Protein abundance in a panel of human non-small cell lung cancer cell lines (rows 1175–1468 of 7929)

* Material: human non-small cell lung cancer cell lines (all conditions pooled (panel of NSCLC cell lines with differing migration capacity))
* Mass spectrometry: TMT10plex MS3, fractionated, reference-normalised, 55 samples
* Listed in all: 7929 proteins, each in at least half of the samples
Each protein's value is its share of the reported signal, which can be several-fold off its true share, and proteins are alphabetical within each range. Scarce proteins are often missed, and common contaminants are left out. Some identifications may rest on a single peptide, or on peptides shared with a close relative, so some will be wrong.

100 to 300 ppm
* AARSD1 Alanyl-tRNA editing protein Aarsd1 [Q9BTE6]
* AATF Protein AATF [Q9NY61]
* ABHD10 Palmitoyl-protein thioesterase ABHD10, mitochondrial [Q9NUJ1]
* ABHD11 sn-1-specific diacylglycerol lipase ABHD11 [Q8NFV4]
* ABHD14B Putative protein-lysine deacylase ABHD14B [Q96IU4]
* ACAT2 Acetyl-CoA acetyltransferase, cytosolic [Q9BWD1]
* ACSL4 Long-chain-fatty-acid--CoA ligase 4 [O60488]
* ACY1 Aminoacylase-1 [Q03154]
* ADI1 Acireductone dioxygenase [Q9BV57]
* ADNP Activity-dependent neuroprotector homeobox protein [Q9H2P0]
* AGRN Agrin [O00468]
* ALDH1A3 Retinaldehyde dehydrogenase 3 [P47895]
* ALDH4A1 Delta-1-pyrroline-5-carboxylate dehydrogenase, mitochondrial [P30038]
* ANKHD1 Ankyrin repeat and KH domain-containing protein 1 [Q8IWZ3]
* AP1G1 AP-1 complex subunit gamma-1 [O43747]
* APIP Methylthioribulose-1-phosphate dehydratase [Q96GX9]
* APMAP Adipocyte plasma membrane-associated protein [Q9HDC9]
* ARF4 ADP-ribosylation factor 4 [P18085]
* ARFGAP3 ADP-ribosylation factor GTPase-activating protein 3 [Q9NP61]
* ARHGEF1 Rho guanine nucleotide exchange factor 1 [Q92888]
* ATXN2 Ataxin-2 [Q99700]
* BAG3 BAG family molecular chaperone regulator 3 [O95817]
* BLMH Bleomycin hydrolase [Q13867]
* CALD1 Caldesmon [Q05682]
* CALM1 [P62158]
* CARM1 Histone-arginine methyltransferase CARM1 [Q86X55]
* CBX1 Chromobox protein homolog 1 [P83916]
* CCDC124 Coiled-coil domain-containing protein 124 [Q96CT7]
* CCDC6 Coiled-coil domain-containing protein 6 [Q16204]
* CD109 CD109 antigen [Q6YHK3]
* CD59 CD59 glycoprotein [P13987]
* CDH1 Cadherin-1 [P12830]
* CDK11B Cyclin-dependent kinase 11B [P21127]
* CEP170 Centrosomal protein of 170 kDa [Q5SW79]
* CHCHD3 MICOS complex subunit MIC19 [Q9NX63]
* CHMP4B Charged multivesicular body protein 4b [Q9H444]
* CKMT1A Creatine kinase U-type, mitochondrial [P12532]
* CLINT1 Clathrin interactor 1 [Q14677]
* CLUH Clustered mitochondria protein homolog [O75153]
* CNBP CCHC-type zinc finger nucleic acid binding protein [P62633]
* CNPY2 Protein canopy homolog 2 [Q9Y2B0]
* CNPY3 Protein canopy homolog 3 [Q9BT09]
* COASY Bifunctional coenzyme A synthase [Q13057]
* COMT Catechol O-methyltransferase [P21964]
* COPS3 COP9 signalosome complex subunit 3 [Q9UNS2]
* CORO7 Coronin-7 [P57737]
* CPSF1 Cleavage and polyadenylation specificity factor subunit 1 [Q10570]
* CPSF3 Cleavage and polyadenylation specificity factor subunit 3 [Q9UKF6]
* CPSF7 Cleavage and polyadenylation specificity factor subunit 7 [Q8N684]
* CPT2 Carnitine O-palmitoyltransferase 2, mitochondrial [P23786]
* CREB1 Cyclic AMP-responsive element-binding protein 1 [P16220]
* CRK Adapter molecule crk [P46108]
* CSK Tyrosine-protein kinase CSK [P41240]
* CSTF1 Cleavage stimulation factor subunit 1 [Q05048]
* CUL1 Cullin-1 [Q13616]
* CYFIP1 Cytoplasmic FMR1-interacting protein 1 [Q7L576]
* CYRIB CYFIP-related Rac1 interactor B [Q9NUQ9]
* DARS2 Aspartate--tRNA ligase, mitochondrial [Q6PI48]
* DBT Lipoamide acyltransferase component of branched-chain alpha-keto acid dehydrogenase complex, mitochondrial [P11182]
* DCTN3 Dynactin subunit 3 [O75935]
* DDOST Dolichyl-diphosphooligosaccharide--protein glycosyltransferase 48 kDa subunit [P39656]
* DDX41 Probable ATP-dependent RNA helicase DDX41 [Q9UJV9]
* DDX56 Probable ATP-dependent RNA helicase DDX56 [Q9NY93]
* DFFA DNA fragmentation factor subunit alpha [O00273]
* DHX29 ATP-dependent RNA helicase DHX29 [Q7Z478]
* DNAJC13 DnaJ homolog subfamily C member 13 [O75165]
* DOCK7 Dedicator of cytokinesis protein 7 [Q96N67]
* DSG2 Desmoglein-2 [Q14126]
* DST Dystonin [Q03001]
* DYNC1LI2 Cytoplasmic dynein 1 light intermediate chain 2 [O43237]
* EDF1 Endothelial differentiation-related factor 1 [O60869]
* EIF2AK2 Interferon-induced, double-stranded RNA-activated protein kinase [P19525]
* EIF3H Eukaryotic translation initiation factor 3 subunit H [O15372]
* EIF3M Eukaryotic translation initiation factor 3 subunit M [Q7L2H7]
* EIF4A2 Eukaryotic initiation factor 4A-II [Q14240]
* ELAC2 Zinc phosphodiesterase ELAC protein 2 [Q9BQ52]
* ELP1 Elongator complex protein 1 [O95163]
* ENO2 Gamma-enolase [P09104]
* ENSA Alpha-endosulfine [O43768]
* EPB41L1 Band 4.1-like protein 1 [Q9H4G0]
* ERAP1 Endoplasmic reticulum aminopeptidase 1 [Q9NZ08]
* ERC1 ELKS/Rab6-interacting/CAST family member 1 [Q8IUD2]
* ESYT1 Extended synaptotagmin-1 [Q9BSJ8]
* EWSR1 RNA-binding protein EWS [Q01844]
* FAF1 FAS-associated factor 1 [Q9UNN5]
* FAH Fumarylacetoacetase [P16930]
* FAHD2A Oxaloacetate tautomerase FAHD2A, mitochondrial [Q96GK7]
* FAM3C Protein FAM3C [Q92520]
* FARSA Phenylalanine--tRNA ligase alpha subunit [Q9Y285]
* FDPS Farnesyl pyrophosphate synthase [P14324]
* FDXR NADPH:adrenodoxin oxidoreductase, mitochondrial [P22570]
* FERMT2 Fermitin family homolog 2 [Q96AC1]
* FLOT1 Flotillin-1 [O75955]
* GALE UDP-glucose 4-epimerase [Q14376]
* GAPVD1 GTPase-activating protein and VPS9 domain-containing protein 1 [Q14C86]
* GAR1 H/ACA ribonucleoprotein complex subunit 1 [Q9NY12]
* GBA1 Lysosomal acid glucosylceramidase [P04062]
* GEMIN5 Gem-associated protein 5 [Q8TEQ6]
* GET3 ATPase GET3 [O43681]
* GLB1 Beta-galactosidase [P16278]
* GNB2 Guanine nucleotide-binding protein G(I)/G(S)/G(T) subunit beta-2 [P62879]
* GOLGA3 Golgin subfamily A member 3 [Q08378]
* GOLGA4 Golgin subfamily A member 4 [Q13439]
* GPS1 COP9 signalosome complex subunit 1 [Q13098]
* GRIPAP1 GRIP1-associated protein 1 [Q4V328]
* HBS1L HBS1-like protein [Q9Y450]
* HMBS Porphobilinogen deaminase [P08397]
* HMGCL Hydroxymethylglutaryl-CoA lyase, mitochondrial [P35914]
* HRAS GTPase HRas [P01112]
* HSPA14 Heat shock 70 kDa protein 14 [Q0VDF9]
* IDE Insulin-degrading enzyme [P14735]
* IDH3G Isocitrate dehydrogenase [NAD] subunit gamma, mitochondrial [P51553]
* IDI1 Isopentenyl-diphosphate Delta-isomerase 1 [Q13907]
* IGBP1 Immunoglobulin-binding protein 1 [P78318]
* ILK Scaffold protein ILK [Q13418]
* IMPA1 Inositol monophosphatase 1 [P29218]
* INF2 Inverted formin-2 [Q27J81]
* IPO4 Importin-4 [Q8TEX9]
* ITGA3 Integrin alpha-3 [P26006]
* ITGA6 Integrin alpha-6 [P23229]
* KLC1 Kinesin light chain 1 [Q07866]
* KPNA6 Importin subunit alpha-7 [O60684]
* LAD1 Ladinin-1 [O00515]
* LAMB1 Laminin subunit beta-1 [P07942]
* LAMB3 Laminin subunit beta-3 [Q13751]
* LGALS3BP Galectin-3-binding protein [Q08380]
* LIG3 DNA ligase 3 [P49916]
* LRPAP1 Alpha-2-macroglobulin receptor-associated protein [P30533]
* LRRFIP1 Leucine-rich repeat flightless-interacting protein 1 [Q32MZ4]
* LSM12 Protein LSM12 [Q3MHD2]
* LUZP1 Leucine zipper protein 1 [Q86V48]
* LYPLA1 Acyl-protein thioesterase 1 [O75608]
* MACROH2A1 Core histone macro-H2A.1 [O75367]
* MAGED2 Melanoma-associated antigen D2 [Q9UNF1]
* MAT2B Methionine adenosyltransferase 2 subunit beta [Q9NZL9]
* MPST 3-mercaptopyruvate sulfurtransferase [P25325]
* MRPL1 Large ribosomal subunit protein uL1m [Q9BYD6]
* MRPS7 Small ribosomal subunit protein uS7m [Q9Y2R9]
* MRTO4 mRNA turnover protein 4 homolog [Q9UKD2]
* MTAP S-methyl-5'-thioadenosine phosphorylase [Q13126]
* MTHFD1L Monofunctional C1-tetrahydrofolate synthase, mitochondrial [Q6UB35]
* NAPA Alpha-soluble NSF attachment protein [P54920]
* NAPRT Nicotinate phosphoribosyltransferase [Q6XQN6]
* NAXE NAD(P)H-hydrate epimerase [Q8NCW5]
* NCAPH Condensin complex subunit 2 [Q15003]
* NCKAP1 Nck-associated protein 1 [Q9Y2A7]
* NCOR2 Nuclear receptor corepressor 2 [Q9Y618]
* NDRG3 Protein NDRG3 [Q9UGV2]
* NDUFA10 NADH dehydrogenase [ubiquinone] 1 alpha subcomplex subunit 10, mitochondrial [O95299]
* NDUFA8 NADH dehydrogenase [ubiquinone] 1 alpha subcomplex subunit 8 [P51970]
* NEK9 Serine/threonine-protein kinase Nek9 [Q8TD19]
* NFKB2 Nuclear factor NF-kappa-B p100 subunit [Q00653]
* NIF3L1 NIF3-like protein 1 [Q9GZT8]
* NMI N-myc-interactor [Q13287]
* NOC2L Nucleolar complex protein 2 homolog [Q9Y3T9]
* NOP58 Nucleolar protein 58 [Q9Y2X3]
* NRDC Nardilysin [O43847]
* NSFL1C NSFL1 cofactor p47 [Q9UNZ2]
* NT5DC1 5'-nucleotidase domain-containing protein 1 [Q5TFE4]
* NUCB2 Nucleobindin-2 [P80303]
* NUCKS1 Nuclear ubiquitous casein and cyclin-dependent kinase substrate 1 [Q9H1E3]
* NUDCD1 NudC domain-containing protein 1 [Q96RS6]
* NUP37 Nucleoporin Nup37 [Q8NFH4]
* OGT UDP-N-acetylglucosamine--peptide N-acetylglucosaminyltransferase 110 kDa subunit [O15294]
* OTUB1 Ubiquitin thioesterase OTUB1 [Q96FW1]
* PALS2 Protein PALS2 [Q9NZW5]
* PARP4 Protein mono-ADP-ribosyltransferase PARP4 [Q9UKK3]
* PCYT1A Choline-phosphate cytidylyltransferase A [P49585]
* PDCD11 Protein RRP5 homolog [Q14690]
* PDCD5 Programmed cell death protein 5 [O14737]
* PDXDC1 Pyridoxal-dependent decarboxylase domain-containing protein 1 [Q6P996]
* PGP Glycerol-3-phosphate phosphatase [A6NDG6]
* PHF5A PHD finger-like domain-containing protein 5A [Q7RTV0]
* PICALM Phosphatidylinositol-binding clathrin assembly protein [Q13492]
* PIN1 Peptidyl-prolyl cis-trans isomerase NIMA-interacting 1 [Q13526]
* PIR Pirin [O00625]
* PLOD1 Procollagen-lysine,2-oxoglutarate 5-dioxygenase 1 [Q02809]
* PLOD2 Procollagen-lysine,2-oxoglutarate 5-dioxygenase 2 [O00469]
* PLOD3 Multifunctional procollagen lysine hydroxylase and glycosyltransferase LH3 [O60568]
* PMM2 Phosphomannomutase 2 [O15305]
* POFUT1 GDP-fucose protein O-fucosyltransferase 1 [Q9H488]
* POLD1 DNA polymerase delta catalytic subunit [P28340]
* POLR2E DNA-directed RNA polymerases I, II, and III subunit RPABC1 [P19388]
* PPCS Phosphopantothenate--cysteine ligase [Q9HAB8]
* PPIG Peptidyl-prolyl cis-trans isomerase G [Q13427]
* PPP1R13L RelA-associated inhibitor [Q8WUF5]
* PPP2CA Serine/threonine-protein phosphatase 2A catalytic subunit alpha isoform [P67775]
* PREP Prolyl endopeptidase [P48147]
* PRKAA1 5'-AMP-activated protein kinase catalytic subunit alpha-1 [Q13131]
* PRKAG1 5'-AMP-activated protein kinase subunit gamma-1 [P54619]
* PRKAR1A cAMP-dependent protein kinase type I-alpha regulatory subunit [P10644]
* PRKRA Interferon-inducible double-stranded RNA-dependent protein kinase activator A [O75569]
* PRPS1 Ribose-phosphate pyrophosphokinase 1 [P60891]
* PRRC2A Protein PRRC2A [P48634]
* PSMB6 Proteasome subunit beta type-6 [P28072]
* PSMD12 26S proteasome non-ATPase regulatory subunit 12 [O00232]
* PTGES2 Prostaglandin E synthase 2 [Q9H7Z7]
* PTPN11 Tyrosine-protein phosphatase non-receptor type 11 [Q06124]
* PUS7 Pseudouridylate synthase 7 homolog [Q96PZ0]
* RAB10 Ras-related protein Rab-10 [P61026]
* RAB3GAP1 Rab3 GTPase-activating protein catalytic subunit [Q15042]
* RAB5C Ras-related protein Rab-5C [P51148]
* RAC3 Ras-related C3 botulinum toxin substrate 3 [P60763]
* RAE1 mRNA export factor RAE1 [P78406]
* RANBP1 Ran-specific GTPase-activating protein [P43487]
* RBM10 RNA-binding protein 10 [P98175]
* RBM25 RNA-binding protein 25 [P49756]
* RBM27 RNA-binding protein 27 [Q9P2N5]
* RBM3 RNA-binding protein 3 [P98179]
* RBM39 RNA-binding protein 39 [Q14498]
* RFC2 Replication factor C subunit 2 [P35250]
* RFC5 Replication factor C subunit 5 [P40937]
* RHEB GTP-binding protein Rheb [Q15382]
* RNMT mRNA cap guanine-N(7) methyltransferase [O43148]
* ROCK1 Rho-associated protein kinase 1 [Q13464]
* RPA3 Replication protein A 14 kDa subunit [P35244]
* RPAP3 RNA polymerase II-associated protein 3 [Q9H6T3]
* RPL13 Large ribosomal subunit protein eL13 [P26373]
* RPL26 Large ribosomal subunit protein uL24 [P61254]
* RPL35A Large ribosomal subunit protein eL33 [P18077]
* RPL8 Large ribosomal subunit protein uL2 [P62917]
* RPS7 Small ribosomal subunit protein eS7 [P62081]
* RRM1 Ribonucleoside-diphosphate reductase large subunit [P23921]
* RSL1D1 Ribosomal L1 domain-containing protein 1 [O76021]
* RTF1 RNA polymerase-associated protein RTF1 homolog [Q92541]
* S100A13 Protein S100-A13 [Q99584]
* SAFB Scaffold attachment factor B1 [Q15424]
* SAFB2 Scaffold attachment factor B2 [Q14151]
* SCEL Sciellin [O95171]
* SDHB Succinate dehydrogenase [ubiquinone] iron-sulfur subunit, mitochondrial [P21912]
* SEC24C Protein transport protein Sec24C [P53992]
* SEPTIN10 Septin-10 [Q9P0V9]
* SH3GLB1 Endophilin-B1 [Q9Y371]
* SH3GLB2 Endophilin-B2 [Q9NR46]
* SHMT1 Serine hydroxymethyltransferase, cytosolic [P34896]
* SHTN1 Shootin-1 [A0MZ66]
* SLC25A24 Mitochondrial adenyl nucleotide antiporter SLC25A24 [Q6NUK1]
* SLC25A6 ADP/ATP translocase 3 [P12236]
* SLK STE20-like serine/threonine-protein kinase [Q9H2G2]
* SMU1 WD40 repeat-containing protein SMU1 [Q2TAY7]
* SNRPA1 U2 small nuclear ribonucleoprotein A' [P09661]
* SNX1 Sorting nexin-1 [Q13596]
* SOD2 Superoxide dismutase [Mn], mitochondrial [P04179]
* SRSF2 Serine/arginine-rich splicing factor 2 [Q01130]
* STK26 Serine/threonine-protein kinase 26 [Q9P289]
* STMN2 Stathmin-2 [Q93045]
* STRBP Spermatid perinuclear RNA-binding protein [Q96SI9]
* STXBP3 Syntaxin-binding protein 3 [O00186]
* SYMPK Symplekin [Q92797]
* TACO1 Translational activator of cytochrome c oxidase 1 [Q9BSH4]
* TATDN1 Deoxyribonuclease TATDN1 [Q6P1N9]
* TBCE Tubulin-specific chaperone E [Q15813]
* TBL1XR1 F-box-like/WD repeat-containing protein TBL1XR1 [Q9BZK7]
* TBL3 Transducin beta-like protein 3 [Q12788]
* TFAM Transcription factor A, mitochondrial [Q00059]
* THBS1 Thrombospondin-1 [P07996]
* THOP1 Thimet oligopeptidase [P52888]
* THYN1 Thymocyte nuclear protein 1 [Q9P016]
* TIAL1 Nucleolysin TIAR [Q01085]
* TIMM13 Mitochondrial import inner membrane translocase subunit Tim13 [Q9Y5L4]
* TIMM44 Mitochondrial import inner membrane translocase subunit TIM44 [O43615]
* TNS3 Tensin-3 [Q68CZ2]
* TOMM34 Mitochondrial import receptor subunit TOM34 [Q15785]
* TOMM70 Mitochondrial import receptor subunit TOM70 [O94826]
* TOP2A DNA topoisomerase 2-alpha [P11388]
* TRA2B Transformer-2 protein homolog beta [P62995]
* TRIOBP TRIO and F-actin-binding protein [Q9H2D6]
* TRIP10 Cdc42-interacting protein 4 [Q15642]
* TRIP11 Thyroid receptor-interacting protein 11 [Q15643]
* TRIP13 Pachytene checkpoint protein 2 homolog [Q15645]
* TSFM Elongation factor Ts, mitochondrial [P43897]
* TSNAX Translin-associated protein X [Q99598]
* TTC1 Tetratricopeptide repeat protein 1 [Q99614]
* TTLL12 Tubulin--tyrosine ligase-like protein 12 [Q14166]
* TUBA1C Tubulin alpha-1C chain [Q9BQE3]
* TXLNA Alpha-taxilin [P40222]
* TXNL1 Thioredoxin-like protein 1 [O43396]
* TXNRD2 Thioredoxin reductase 2, mitochondrial [Q9NNW7]
* U2AF1 Splicing factor U2AF 35 kDa subunit [Q01081]
* U2AF2 Splicing factor U2AF 65 kDa subunit [P26368]
* UACA Uveal autoantigen with coiled-coil domains and ankyrin repeats [Q9BZF9]
* UBE2Z Ubiquitin-conjugating enzyme E2 Z [Q9H832]
* UBFD1 Ubiquitin domain-containing protein UBFD1 [O14562]
* UBR5 E3 ubiquitin-protein ligase UBR5 [O95071]
* USP10 Ubiquitin carboxyl-terminal hydrolase 10 [Q14694]
* VASP Vasodilator-stimulated phosphoprotein [P50552]
* VTA1 Vacuolar protein sorting-associated protein VTA1 homolog [Q9NP79]
* WDHD1 WD repeat and HMG-box DNA-binding protein 1 [O75717]
* WDR12 Ribosome biogenesis protein WDR12 [Q9GZL7]
* XPO5 Exportin-5 [Q9HAV4]
* ZC3H14 Zinc finger CCCH domain-containing protein 14 [Q6PJT7]
* ZC3HAV1 Zinc finger CCCH-type antiviral protein 1 [Q7Z2W4]
* ZNF326 DBIRD complex subunit ZNF326 [Q5BKZ1]
* ZRANB2 Zinc finger Ran-binding domain-containing protein 2 [O95218]